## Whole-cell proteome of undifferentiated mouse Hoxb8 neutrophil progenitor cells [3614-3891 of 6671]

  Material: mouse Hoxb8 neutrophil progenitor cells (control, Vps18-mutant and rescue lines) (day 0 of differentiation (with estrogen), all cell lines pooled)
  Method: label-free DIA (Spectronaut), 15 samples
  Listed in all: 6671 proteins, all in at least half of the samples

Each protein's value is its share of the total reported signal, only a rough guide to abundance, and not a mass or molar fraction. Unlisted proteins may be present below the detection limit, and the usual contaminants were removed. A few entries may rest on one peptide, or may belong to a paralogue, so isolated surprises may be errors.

symbol,name,abundance (ppm),detected in
Exoc2,Exocyst complex component 2,25,15/15
Slc4a1ap,"Solute carrier family 4 (anion exchanger), member 1, adaptor protein",25,15/15
Anln,Anillin,25,15/15
Vipas39,Spermatogenesis-defective protein 39 homolog,25,15/15
Stx8,Syntaxin-8,25,15/15
Fes,Tyrosine-protein kinase Fes/Fps,25,15/15
Nelfe,Negative elongation factor E,25,15/15
Itgb2l,Integrin beta-2-like protein,25,15/15
Washc5,WASH complex subunit 5,25,15/15
Arid4a,AT-rich interactive domain-containing protein 4A,25,15/15
Csnk1d,Casein kinase I isoform delta,25,15/15
Rtf2,Replication termination factor 2,25,15/15
Aasdhppt,L-aminoadipate-semialdehyde dehydrogenase-phosphopantetheinyl transferase,25,15/15
Prpf38b,Pre-mRNA-splicing factor 38B,25,15/15
Terf2ip,Telomeric repeat-binding factor 2-interacting protein 1,25,15/15
Sumf1,Formylglycine-generating enzyme,25,15/15
Mtnd4,NADH-ubiquinone oxidoreductase chain 4,25,15/15
Champ1,Chromosome alignment-maintaining phosphoprotein 1,25,15/15
Galnt2,Polypeptide N-acetylgalactosaminyltransferase 2,25,15/15
Ndufaf7,"Protein arginine methyltransferase NDUFAF7, mitochondrial",25,15/15
Gopc,Golgi-associated PDZ and coiled-coil motif-containing protein,25,15/15
Ndufb9,NADH dehydrogenase [ubiquinone] 1 beta subcomplex subunit 9,25,14/15
Cbx4,E3 SUMO-protein ligase CBX4,25,15/15
Acox1,Peroxisomal acyl-coenzyme A oxidase 1,25,15/15
Ncapd3,Condensin-2 complex subunit D3,25,15/15
Ndrg1,Protein NDRG1,25,15/15
Eef1akmt4-Ece2/Eef1akmt4,EEF1AKMT4-ECE2 readthrough transcript protein,25,15/15
Tarbp1,tRNA (guanosine(18)-2'-O)-methyltransferase TARBP1,25,15/15
Ppih,Peptidyl-prolyl cis-trans isomerase H,25,15/15
Trmt61a,tRNA (adenine(58)-N(1))-methyltransferase catalytic subunit TRMT61A,25,15/15
Utp11,Probable U3 small nucleolar RNA-associated protein 11,25,15/15
Gosr1,Golgi SNAP receptor complex member 1,25,15/15
Rbpj,Recombining binding protein suppressor of hairless,25,15/15
Map2k4,Dual specificity mitogen-activated protein kinase kinase 4,25,15/15
Slx9,Ribosome biogenesis protein SLX9 homolog,25,15/15
Praf2,PRA1 family protein 2,25,15/15
Pdrg1,p53 and DNA damage-regulated protein 1,25,15/15
Nktr,NK-tumor recognition protein,25,15/15
Mtmr9,Myotubularin-related protein 9,25,15/15
Csgalnact2,Chondroitin sulfate N-acetylgalactosaminyltransferase 2,25,15/15
Acad11,Acyl-CoA dehydrogenase family member 11,25,15/15
Mtmr14,"Phosphatidylinositol-3,5-bisphosphate 3-phosphatase MTMR14",25,15/15
Dtd2,D-aminoacyl-tRNA deacylase 2,24,15/15
Parn,Poly(A)-specific ribonuclease PARN,24,15/15
Sltm,SAFB-like transcription modulator,24,15/15
Men1,Menin,24,15/15
Mzt2,Mitotic-spindle organizing protein 2,24,15/15
Acot8,Acyl-coenzyme A thioesterase 8,24,15/15
Txn2,"Thioredoxin, mitochondrial",24,15/15
Hikeshi,Protein Hikeshi,24,15/15
Tmem164,Transmembrane protein 164,24,15/15
Dhx38,DEAH (Asp-Glu-Ala-His) box polypeptide 38,24,15/15
Scyl2,SCY1-like protein 2,24,15/15
Slc49a4,Solute carrier family 49 member 4,24,15/15
Smndc1,Survival of motor neuron-related-splicing factor 30,24,15/15
Htatip2,Protein HTATIP2,24,15/15
Ndfip1,NEDD4 family-interacting protein 1,24,15/15
Serhl,Serine hydrolase-like protein,24,15/15
Syf2,Pre-mRNA-splicing factor SYF2,24,15/15
Prkaa1,5'-AMP-activated protein kinase catalytic subunit alpha-1,24,15/15
Nme7,Nucleoside diphosphate kinase homolog 7,24,14/15
Prrc1,Protein PRRC1,24,15/15
Hmg20a,High mobility group protein 20A,24,15/15
Abcb8,Mitochondrial potassium channel ATP-binding subunit,24,15/15
Mfn2,Mitofusin-2,24,15/15
Ago2,Protein argonaute-2,24,15/15
Surf6,Surfeit locus protein 6,24,15/15
Znf385a,Zinc finger protein 385A,24,15/15
Slc22a3,Solute carrier family 22 member 3,24,15/15
Nmd3,60S ribosomal export protein NMD3,24,15/15
Aptx,Aprataxin,24,15/15
Iap,IgE-binding protein,24,15/15
Ap1s1,AP-1 complex subunit sigma-1A,24,15/15
Bcl7c,B-cell CLL/lymphoma 7 protein family member C,24,15/15
Nfyc,Nuclear transcription factor Y subunit gamma,24,15/15
Casc3,Protein CASC3,24,15/15
Ghitm,Growth hormone-inducible transmembrane protein,24,15/15
Mkln1,Muskelin,24,15/15
Nfkb1,Nuclear factor NF-kappa-B p105 subunit,24,15/15
Lars2,"Probable leucine--tRNA ligase, mitochondrial",24,15/15
Zc3h14,Zinc finger CCCH domain-containing protein 14,24,15/15
Pip4k2b,Phosphatidylinositol 5-phosphate 4-kinase type-2 beta,24,15/15
Sult1a1,Sulfotransferase 1A1,24,15/15
Ube2h,Ubiquitin-conjugating enzyme E2 H,24,15/15
Tbc1d10b,TBC1 domain family member 10B,24,15/15
Ndufa1,NADH dehydrogenase [ubiquinone] 1 alpha subcomplex subunit 1,24,14/15
Dync1li2,Cytoplasmic dynein 1 light intermediate chain 2,24,15/15
Ahcyl1,S-adenosylhomocysteine hydrolase-like protein 1,24,15/15
Mettl26,Methyltransferase-like 26,24,15/15
Vti1a,Vesicle transport through interaction with t-SNAREs homolog 1A,24,15/15
Naga,Alpha-N-acetylgalactosaminidase,24,15/15
Wdr76,WD repeat-containing protein 76,24,15/15
Agfg2,Arf-GAP domain and FG repeat-containing protein 2,24,15/15
Nek9,Serine/threonine-protein kinase Nek9,24,15/15
Rock1,Rho-associated protein kinase 1,24,15/15
Eif1ad,Probable RNA-binding protein EIF1AD,24,15/15
IntS13,Integrator complex subunit 13,24,15/15
Bud23,18S rRNA (guanine-N(7))-methyltransferase,24,15/15
Tpx2,Targeting protein for Xklp2,24,15/15
Ranbp9,Ran-binding protein 9,24,15/15
Tubgcp4,Gamma-tubulin complex component 4,24,15/15
Tor2a,Torsin-2A,24,15/15
Vps16,Vacuolar protein sorting-associated protein 16 homolog,24,15/15
Cog7,Conserved oligomeric Golgi complex subunit 7,24,15/15
Rabgap1,Rab GTPase-activating protein 1,24,15/15
Cstdc4,Cystatin domain-containing 4,24,15/15
Polr1d,DNA-directed RNA polymerases I and III subunit RPAC2,24,14/15
Myo9b,Unconventional myosin-IXb,24,15/15
Peds1,Plasmanylethanolamine desaturase 1,24,15/15
Ints12,Integrator complex subunit 12,24,15/15
Nqo2,Ribosyldihydronicotinamide dehydrogenase [quinone],24,15/15
Nsd2,Histone-lysine N-methyltransferase NSD2,24,15/15
Dicer1,Endoribonuclease Dicer,24,15/15
Nudcd3,NudC domain-containing protein 3,24,15/15
Coa7,Cytochrome c oxidase assembly factor 7,24,15/15
Gtf2a2,Transcription initiation factor IIA subunit 2,24,15/15
Eral1,"GTPase Era, mitochondrial",24,15/15
Wtap,"MCG16685, isoform CRA_d",24,15/15
Vps53,Vacuolar protein sorting-associated protein 53 homolog,24,15/15
Med1,Mediator of RNA polymerase II transcription subunit 1,24,15/15
Fech,"Ferrochelatase, mitochondrial",23,15/15
Gstz1,Maleylacetoacetate isomerase,23,15/15
Bet1l,BET1-like protein,23,15/15
Med25,Mediator of RNA polymerase II transcription subunit 25,23,15/15
Cyth2,Cytohesin-2,23,14/15
Pld3,5'-3' exonuclease PLD3,23,15/15
Gpn1,GPN-loop GTPase 1,23,15/15
Cyb561d2,Transmembrane reductase CYB561D2,23,15/15
Arid1b,AT-rich interactive domain-containing protein 1B,23,15/15
0610012G03Rik,RIKEN cDNA 0610012G03 gene,23,15/15
Exoc4,Exocyst complex component 4,23,15/15
Ptrhd1,Putative peptidyl-tRNA hydrolase PTRHD1,23,15/15
Stk40,Serine/threonine-protein kinase 40,23,15/15
Taf5,Transcription initiation factor TFIID subunit 5,23,15/15
Tbl2,Transducin beta-like protein 2,23,15/15
Cybb,NADPH oxidase 2,23,15/15
Nol8,Nucleolar protein 8,23,15/15
Aup1,Lipid droplet-regulating VLDL assembly factor AUP1,23,15/15
Snw1,SNW domain-containing protein 1,23,15/15
Kdm5c,Lysine-specific demethylase 5C,23,15/15
Maea,E3 ubiquitin-protein transferase MAEA,23,15/15
Fhip2a,FHF complex subunit HOOK interacting protein 2A,23,15/15
Exoc3,Exocyst complex component 3,23,15/15
Ggh,Gamma-glutamyl hydrolase,23,15/15
Nol7,U3 small nucleolar RNA-associated protein NOL7,23,14/15
Bcr,Breakpoint cluster region protein,23,15/15
Anapc5,Anaphase-promoting complex subunit 5,23,15/15
Nck1,SH2/SH3 adapter protein Nck1,23,15/15
Rilpl2,RILP-like protein 2,23,15/15
Abcb1a,ATP-dependent translocase ABCB1,23,15/15
Cwc27,Spliceosome-associated protein CWC27 homolog,23,15/15
Uqcc1,Ubiquinol-cytochrome c reductase complex assembly factor 1,23,15/15
Ccdc127,Coiled-coil domain-containing protein 127,23,15/15
Acap2,"Arf-GAP with coiled-coil, ANK repeat and PH domain-containing protein 2",23,15/15
Psmg4,Proteasome assembly chaperone 4,23,15/15
Timm23,Mitochondrial import inner membrane translocase subunit Tim23,23,15/15
Dennd10,DENN domain-containing protein 10,23,15/15
Fbxo3,F-box only protein 3,23,15/15
Asah1,Acid ceramidase,23,15/15
Plekhf2,Pleckstrin homology domain-containing family F member 2,23,15/15
Tgfbr1,TGF-beta receptor type-1,23,15/15
Kiaa0513,Uncharacterized protein KIAA0513,23,14/15
Mapda,N6-Methyl-AMP deaminase,23,15/15
Suv39h1,Histone-lysine N-methyltransferase SUV39H1,23,15/15
Vta1,Vacuolar protein sorting-associated protein VTA1 homolog,23,15/15
Fhod1,FH1/FH2 domain-containing protein 1,23,15/15
Acp2,Lysosomal acid phosphatase,23,15/15
Stx4,Syntaxin-4,23,15/15
Znf622,Cytoplasmic 60S subunit biogenesis factor ZNF622,23,15/15
Ppfia3,Liprin-alpha-3,23,15/15
Trappc1,Trafficking protein particle complex subunit 1,23,15/15
Rps6ka2,Ribosomal protein S6 kinase alpha-2,23,15/15
Slc35b1,Solute carrier family 35 member B1,23,15/15
Fam3a,Protein FAM3A,23,15/15
Cltb,Clathrin light chain B,23,15/15
Naglu,Alpha-N-acetylglucosaminidase,23,15/15
Ube2d1,Ubiquitin-conjugating enzyme E2 D1,23,12/15
Mbd2,Methyl-CpG-binding domain protein 2,23,15/15
Ptgir,Prostacyclin receptor,23,14/15
Tprg1l,Tumor protein p63-regulated gene 1-like protein,23,14/15
Smarcad1,SWI/SNF-related matrix-associated actin-dependent regulator of chromatin subfamily A containing DEAD/H box 1,23,15/15
Ankrd27,Ankyrin repeat domain-containing protein 27,23,15/15
Cdyl,Chromodomain Y-like protein,23,15/15
Necap1,Adaptin ear-binding coat-associated protein 1,23,15/15
Paip1,Polyadenylate-binding protein-interacting protein 1,23,15/15
Abcd2,ATP-binding cassette sub-family D member 2,23,15/15
Mcm3ap,Germinal-center associated nuclear protein,23,15/15
Znrd2,Protein ZNRD2,23,15/15
Washc2,WASH complex subunit 2,23,15/15
Tdp2,Tyrosyl-DNA phosphodiesterase 2,23,15/15
Arrdc1,Arrestin domain-containing protein 1,23,15/15
Atxn3,Ataxin-3,23,15/15
Nfkb2,Nuclear factor NF-kappa-B p100 subunit,23,15/15
Agtrap,Type-1 angiotensin II receptor-associated protein,23,15/15
Zdhhc20,Palmitoyltransferase ZDHHC20,23,15/15
Pip5k1c,Phosphatidylinositol 4-phosphate 5-kinase type-1 gamma,23,15/15
Rasa2,Ras GTPase-activating protein 2,23,15/15
Lrch3,DISP complex protein LRCH3,23,15/15
Tbc1d5,TBC1 domain family member 5,23,15/15
Bckdhb,"2-oxoisovalerate dehydrogenase subunit beta, mitochondrial",23,15/15
DSCC1,Sister chromatid cohesion protein DCC1,23,15/15
Adgre5,Adhesion G protein-coupled receptor E5,23,15/15
Rin3,Ras and Rab interactor 3,23,15/15
Ctps2,CTP synthase 2,23,15/15
Diaph2,Protein diaphanous homolog 2,23,15/15
Bet1,BET1 homolog,23,15/15
Szrd1,SUZ RNA-binding domain-containing,23,15/15
Acbd3,Golgi resident protein GCP60,23,15/15
Exoc6,Exocyst complex component,23,15/15
Niban1,Protein Niban 1,23,15/15
Slu7,Pre-mRNA-splicing factor SLU7,23,15/15
Scamp1,Secretory carrier-associated membrane protein 1,23,15/15
Cert1,Ceramide transfer protein,23,15/15
Pctp,Phosphatidylcholine transfer protein,23,15/15
Leng1,Leukocyte receptor cluster member 1 homolog,23,15/15
Sigmar1,Sigma non-opioid intracellular receptor 1,23,15/15
Tmub1,Transmembrane and ubiquitin-like domain-containing protein 1,23,15/15
Erlin1,Erlin-1,22,15/15
Hectd3,E3 ubiquitin-protein ligase HECTD3,22,15/15
Chp1,Calcineurin B homologous protein 1,22,15/15
Spc24,Kinetochore protein Spc24,22,15/15
Timm21,Mitochondrial import inner membrane translocase subunit Tim21,22,15/15
Rps6ka4,Ribosomal protein S6 kinase alpha-4,22,15/15
Ralbp1,RalA-binding protein 1,22,15/15
Srp54,Signal recognition particle subunit SRP54,22,15/15
Gcdh,"Glutaryl-CoA dehydrogenase, mitochondrial",22,15/15
Ctdp1,RNA polymerase II subunit A C-terminal domain phosphatase,22,15/15
Ppp1r12c,Protein phosphatase 1 regulatory subunit 12C,22,15/15
Wipi2,WD repeat domain phosphoinositide-interacting protein 2,22,15/15
Uros,Uroporphyrinogen-III synthase,22,15/15
Gga2,ADP-ribosylation factor-binding protein GGA2,22,15/15
Chek1,Serine/threonine-protein kinase Chk1,22,15/15
Yju2,Splicing factor YJU2,22,15/15
Zfp91,E3 ubiquitin-protein ligase ZFP91,22,15/15
Znf771,Zinc finger protein 771,22,15/15
Efr3a,Protein EFR3 homolog A,22,15/15
Znf280c,Zinc finger protein 280C,22,15/15
Cxcr4,C-X-C chemokine receptor type 4,22,15/15
Sil1,Nucleotide exchange factor SIL1,22,15/15
Triobp,TRIO and F-actin-binding protein,22,15/15
Kyat3,Kynurenine--oxoglutarate transaminase 3,22,15/15
Hps6,BLOC-2 complex member HPS6,22,15/15
Lgals3bp,Galectin-3-binding protein,22,15/15
Stk10,Serine/threonine-protein kinase 10,22,15/15
Letmd1,LETM1 domain-containing protein 1,22,15/15
Ascc2,Activating signal cointegrator 1 complex subunit 2,22,15/15
Rnf213,E3 ubiquitin-protein ligase RNF213,22,15/15
Arhgap11a,Rho GTPase-activating protein 11A,22,15/15
Adar,Double-stranded RNA-specific adenosine deaminase,22,15/15
Myh3,Myosin-3,22,15/15
Gpatch4,G patch domain-containing protein 4,22,15/15
Txnrd2,"Thioredoxin reductase 2, mitochondrial",22,15/15
Slc2a3,"Solute carrier family 2, facilitated glucose transporter member 3",22,15/15
Tbl1x,F-box-like/WD repeat-containing protein TBL1X,22,15/15
Cenpk,Centromere protein K,22,15/15
Phf23,PHD finger protein 23,22,15/15
Lrch1,Leucine-rich repeat and calponin homology domain-containing protein 1,22,15/15
Cbll1,E3 ubiquitin-protein ligase Hakai,22,15/15
Ddx10,Probable ATP-dependent RNA helicase DDX10,22,15/15
Sft2d2,Vesicle transport protein SFT2B,22,15/15
Timm17b,Mitochondrial import inner membrane translocase subunit Tim17-B,22,15/15
Ppil4,Peptidyl-prolyl cis-trans isomerase-like 4,22,15/15
Lipa,Lysosomal acid lipase/cholesteryl ester hydrolase,22,14/15
Tgoln1,Trans-Golgi network integral membrane protein 1,22,15/15
Ogfod1,Prolyl 3-hydroxylase OGFOD1,22,15/15
Rab24,Ras-related protein Rab-24,22,15/15
Prkca,Protein kinase C,22,15/15
Glmn,Glomulin,22,15/15
Ufd1,Ubiquitin recognition factor in ER-associated degradation protein 1,22,15/15
Wac,WW domain-containing adapter protein with coiled-coil,22,15/15
Trabd,TraB domain-containing protein,22,15/15
Kif20b,Kinesin-like protein KIF20B,22,15/15
Tmem186,Transmembrane protein 186,22,15/15
Bcl10,B-cell lymphoma/leukemia 10,22,15/15
Helb,DNA helicase B,22,15/15
Scamp4,Secretory carrier-associated membrane protein 4,22,11/15
Gnaq,Guanine nucleotide-binding protein G(q) subunit alpha,22,15/15
Cstf2t,Cleavage stimulation factor subunit 2 tau variant,22,15/15